## Ixodes ricinus putative electron transfer flavoprotein (A0A0K8RFW1)

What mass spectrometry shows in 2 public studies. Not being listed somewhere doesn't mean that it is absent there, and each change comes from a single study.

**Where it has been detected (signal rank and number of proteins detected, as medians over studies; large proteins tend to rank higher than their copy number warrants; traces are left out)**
* midgut; #360 of 930 (2 studies, 220 to 500)

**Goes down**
* 4 days after detachment vs unfed, in midgut of adult female Ixodes ricinus ticks: 2.9× (n=3)
* 6 days after detachment vs unfed, in midgut of adult female Ixodes ricinus ticks: 3.8× (n=3)